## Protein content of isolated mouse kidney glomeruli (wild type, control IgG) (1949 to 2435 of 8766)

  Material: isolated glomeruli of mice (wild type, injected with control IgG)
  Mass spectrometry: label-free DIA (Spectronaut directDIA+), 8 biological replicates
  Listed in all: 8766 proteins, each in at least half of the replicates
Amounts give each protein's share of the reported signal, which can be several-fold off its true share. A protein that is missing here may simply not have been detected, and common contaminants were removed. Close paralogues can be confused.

rank,gene,amount (ppm)
1949,Igf1r,51
1950,Cops3,51
1951,Atp6v1d,51
1952,Lsm7,51
1953,Cnot1,51
1954,Diaph2,51
1955,Thumpd1,51
1956,Tom1,51
1957,Sart3,51
1958,Glipr2,51
1959,Akr7a2,51
1960,Eif1ax,51
1961,Pck1,51
1962,Ndufb5,51
1963,Aak1,51
1964,Prkce,51
1965,Ugt3a2,51
1966,Smurf1,51
1967,Ide,51
1968,Hp,51
1969,Emc7,51
1970,Rdh16,50
1971,Eif4g3,50
1972,Ilkap,50
1973,Crat,50
1974,Smu1,50
1975,Actl6a,50
1976,Stmn2,50
1977,Cdh16,50
1978,Rufy1,50
1979,Pip5k1c,50
1980,Exoc7,50
1981,Smarcd2,50
1982,Aldh1l1,50
1983,Enah,50
1984,Dnajc11,50
1985,Chml,50
1986,Tecpr1,50
1987,Glul,50
1988,Rnmt,50
1989,Ptpn14,50
1990,Hspb8,50
1991,Lrch3,50
1992,Ifi44l,50
1993,Gda,50
1994,Sec23a,50
1995,Vps25,50
1996,Dnajc5,50
1997,Strip1,49
1998,Sec23ip,49
1999,Sgta,49
2000,Ckap5,49
2001,Znf185,49
2002,Creld1,49
2003,Plrg1,49
2004,Gmppb,49
2005,Ptpn23,49
2006,Gprin3,49
2007,Gspt2,49
2008,Rcn2,49
2009,Ppa1,49
2010,Efr3a,49
2011,Pcyt1a,49
2012,Add2,49
2013,Arfip1,49
2014,Tmed4,49
2015,Smarcc2,49
2016,Usp4,49
2017,H2ac21,49
2018,Grpel1,49
2019,Ermp1,49
2020,Xpo1,49
2021,Mia3,49
2022,Map1lc3a,49
2023,Ptp4a2,49
2024,Copg2,49
2025,Pds5b,49
2026,Tm9sf4,49
2027,Bles03,49
2028,Ly6c1,48
2029,Hint2,48
2030,Asph,48
2031,Cyb5r1,48
2032,Mars1,48
2033,Galk2,48
2034,Snrpd1,48
2035,Cul4b,48
2036,Bgn,48
2037,Myg1,48
2038,Fkbp15,48
2039,Drap1,48
2040,Ankrd44,48
2041,Bin1,48
2042,Lypla2,48
2043,Man2a1,48
2044,Ddx42,48
2045,Hspa4l,48
2046,Abi2,48
2047,Lclat1,48
2048,Fgb,48
2049,Pqbp1,48
2050,Cgn,48
2051,Pah,48
2052,Sbf2,48
2053,Luc7l2,48
2054,Zbed5,48
2055,Ston1,48
2056,Hsdl2,48
2057,Brcc3,47
2058,Plxnd1,47
2059,C1d,47
2060,Chmp1a,47
2061,Coasy,47
2062,Tbc1d9b,47
2063,Xrn2,47
2064,Gucy1a2,47
2065,Kgd4,47
2066,Parp3,47
2067,Nedd8,47
2068,Apex1,47
2069,Dpm1,47
2070,Mcts1,47
2071,S100a16,47
2072,Csnk1g3,47
2073,Abr,47
2074,Sgpl1,47
2075,Isoc1,47
2076,Cpeb4,47
2077,Armc10,47
2078,Nisch,47
2079,Mtor,47
2080,Ppp2r5e,47
2081,Lrrfip2,47
2082,Kif13b,47
2083,Trappc4,47
2084,Ghitm,47
2085,Baiap2,47
2086,Ubr2,47
2087,Hyal2,47
2088,Anp32b,47
2089,Upf2,47
2090,Bcr,47
2091,Ckmt1,47
2092,Srsf4,47
2093,Tor1aip1,47
2094,Glyr1,46
2095,Lrrc8a,46
2096,Dnaja1,46
2097,Itpkb,46
2098,Mettl7a1,46
2099,Atp8a1,46
2100,Phf20l1,46
2101,Tgtp2/Tgtp1,46
2102,Nans,46
2103,Cyp2e1,46
2104,C1qc,46
2105,Tmed7,46
2106,Gchfr,46
2107,Anapc5,46
2108,Bcar1,46
2109,Slc25a1,46
2110,Tsr2,46
2111,Rab4b,46
2112,Gstt1,46
2113,Maoa,46
2114,Arhgap35,45
2115,Pfkl,45
2116,Tbl1x,45
2117,Pkn2,45
2118,Ubr4,45
2119,Dock4,45
2120,Uchl3,45
2121,Tbcb,45
2122,G3bp1,45
2123,Clip2,45
2124,Acsl1,45
2125,Kpna4,45
2126,Gm2a,45
2127,Uba7,45
2128,Tamalin,45
2129,Bag5,45
2130,Sdr39u1,45
2131,L2hgdh,45
2132,Bclaf1,45
2133,Cnn1,45
2134,Aarsd1,45
2135,Tiprl,45
2136,Srp72,45
2137,Prg2,44
2138,Mccc1,44
2139,Mob2,44
2140,Smchd1,44
2141,Igkv6-13,44
2142,Stab1,44
2143,Atp6v1c1,44
2144,Exoc8,44
2145,Rpl22l1,44
2146,Smurf2,44
2147,Pspc1,44
2148,Nf2,44
2149,Itprip,44
2150,Emc8,44
2151,Mical3,44
2152,Hacd3,44
2153,Fech,44
2154,Stub1,44
2155,Pmpcb,44
2156,Fbxl7,44
2157,Septin10,44
2158,Arhgdib,44
2159,Gapvd1,44
2160,Tcof1,44
2161,Gmds,44
2162,Synj1,44
2163,Rbm3,44
2164,Galnt2,44
2165,Htatsf1,44
2166,Rdh16f2,44
2167,Braf,44
2168,Fasn,44
2169,Mesd,44
2170,Nit2,44
2171,Cpd,43
2172,Rela,43
2173,Bag6,43
2174,Sumo1,43
2175,Tmem201,43
2176,Mrgprf,43
2177,Ncoa5,43
2178,Tsnax,43
2179,Afap1l2,43
2180,Rbm25,43
2181,Pla2g15,43
2182,Ncbp1,43
2183,Drg1,43
2184,Pgam2,43
2185,Ero1a,43
2186,Unc45a,43
2187,Lpcat1,43
2188,Pter,43
2189,Vps45,43
2190,Crocc2,43
2191,Robo2,43
2192,Acsl5,43
2193,Smarca2,43
2194,Clasp2,43
2195,Jchain,43
2196,Actn3,43
2197,Jcad,43
2198,Sh3pxd2b,43
2199,Pmpca,43
2200,Ifi47,43
2201,Fut11,43
2202,Casp6,43
2203,Ildr2,43
2204,Arih1,43
2205,Parp1,43
2206,Tmco1,43
2207,Ptbp2,43
2208,Iglon5,43
2209,Rdh11,42
2210,Cst3,42
2211,Mapk14,42
2212,Dock9,42
2213,Rmdn1,42
2214,Mpp1,42
2215,Fam210a,42
2216,Basp1,42
2217,Gabbr1,42
2218,Aqr,42
2219,Ubxn6,42
2220,Pomk,42
2221,Gbp7,42
2222,Map3k10,42
2223,Snrpb2,42
2224,Faf2,42
2225,Appl2,42
2226,Rad50,42
2227,Ndrg3,42
2228,Supt5h,42
2229,Lpcat3,42
2230,Ppp6r3,42
2231,Adgre5,42
2232,Lrrc1,42
2233,Creb1,42
2234,Znf22,42
2235,Smad2,42
2236,Gbp2,42
2237,Dnajc10,42
2238,Fyn,42
2239,Prpf4,42
2240,Atp13a1,41
2241,Hspa2,41
2242,Parp14,41
2243,Wdr47,41
2244,Rsl1d1,41
2245,Acp1,41
2246,Trappc11,41
2247,Ssr4,41
2248,Fam120c,41
2249,Stt3b,41
2250,Emc6,41
2251,Dlg3,41
2252,Rhpn2,41
2253,Nudt5,41
2254,Ggps1,41
2255,Nhlrc2,41
2256,Pld1,41
2257,Rfk,41
2258,Pak1ip1,41
2259,Dhcr7,41
2260,Thyn1,41
2261,Pdk2,41
2262,Thbd,41
2263,Naa25,41
2264,Swap70,41
2265,Nudt3,41
2266,Stk11ip,41
2267,Sepsecs,41
2268,Slc44a1,41
2269,Arl3,41
2270,Rad21,41
2271,Rftn1,40
2272,Uqcrq,40
2273,Dip2b,40
2274,Lemd3,40
2275,Pkn1,40
2276,Cpsf7,40
2277,Wdr5,40
2278,Apeh,40
2279,Plod3,40
2280,Ago2,40
2281,Scin,40
2282,Ube2k,40
2283,Mep1a,40
2284,Eif2a,40
2285,Sema6a,40
2286,Acox1,40
2287,Iqsec2,40
2288,Rap1gds1,40
2289,Ctsf,40
2290,Cenpa,40
2291,Cdc23,40
2292,Usp39,40
2293,Psmd9,40
2294,Serping1,40
2295,Pgam5,40
2296,Tgoln1,40
2297,Alox12,40
2298,Phf2,40
2299,Wdr82,40
2300,Pfdn2,40
2301,Rrp9,40
2302,Acsl4,40
2303,Coro1a,40
2304,Vps26a,40
2305,Rragc,40
2306,Aldh3b1,40
2307,Nae1,40
2308,Ccs,40
2309,Nup205,39
2310,Traf3,39
2311,Synj2bp,39
2312,Timm50,39
2313,Vps11,39
2314,Wipf1,39
2315,Mtx2,39
2316,Pacs1,39
2317,Adsl,39
2318,Elp1,39
2319,Igf2r,39
2320,Uap1l1,39
2321,Pipox,39
2322,Pdxk,39
2323,Pdcd5,39
2324,Kctd10,39
2325,Asap2,39
2326,Ufm1,39
2327,Lamtor1,39
2328,Srgap2,39
2329,Arpin,39
2330,Dip2a,39
2331,Dglucy,39
2332,Fxn,39
2333,S100a13,39
2334,Rps6ka4,39
2335,Ranbp1,39
2336,Ik,39
2337,Sh3glb2,39
2338,Diaph1,39
2339,Cdk11b,39
2340,Smap2,39
2341,Gatd1,38
2342,Oplah,38
2343,Arf5,38
2344,Golga5,38
2345,Dynll1,38
2346,Ptpn12,38
2347,Clasp1,38
2348,Mtrex,38
2349,Bmpr2,38
2350,Rasgrp2,38
2351,Reep5,38
2352,Acp2,38
2353,Srm,38
2354,Cul3,38
2355,Stxbp2,38
2356,Tst,38
2357,Nrf1,38
2358,Nqo2,38
2359,Igfals,38
2360,Cyth1,38
2361,Efemp1,38
2362,Ppp2r5a,38
2363,Cttnbp2nl,38
2364,Lipa,38
2365,Ldlrap1,38
2366,Antxr2,38
2367,Mndal,38
2368,Rasl11b,38
2369,Gtpbp1,38
2370,Acbd3,38
2371,Alyref,38
2372,Dpp7,38
2373,Ppt1,38
2374,Ppm1a,37
2375,Aldh5a1,37
2376,Vps18,37
2377,Abcc5,37
2378,Hnrnpa0,37
2379,Tprg1l,37
2380,Brd4,37
2381,Ipo5,37
2382,Cul2,37
2383,Plcd1,37
2384,Thnsl2,37
2385,Acy1,37
2386,Prrc2a,37
2387,Pds5a,37
2388,Plekhf2,37
2389,Smarcb1,37
2390,Fam114a1,37
2391,Arrdc1,37
2392,P2rx7,37
2393,Ces2e,37
2394,Mfap2,37
2395,Ndufab1,37
2396,Eif6,37
2397,Cbl,37
2398,Fen1,37
2399,Atp2b4,37
2400,Ublcp1,37
2401,Ssr3,37
2402,Son,37
2403,Rbm10,37
2404,Prps2,37
2405,Pdlim1,37
2406,Fn3krp,37
2407,Tspan14,37
2408,Agpat3,37
2409,Mapk12,37
2410,Fer1l4,37
2411,Tmem11,37
2412,Cdk17,37
2413,Jak1,37
2414,Set,37
2415,Ubr1,37
2416,Mical1,37
2417,Dnajb11,37
2418,Eloc,37
2419,Wbp11,37
2420,Dgkz,36
2421,Hmgcl,36
2422,Vac14,36
2423,Smtn,36
2424,Plekho2,36
2425,Inpp4a,36
2426,Wdr37,36
2427,Hykk,36
2428,Me1,36
2429,Khdrbs3,36
2430,Lgalsl,36
2431,Igkv8-21,36
2432,Nudt4,36
2433,Fxyd2,36
2434,Rab9a,36
2435,Aass,36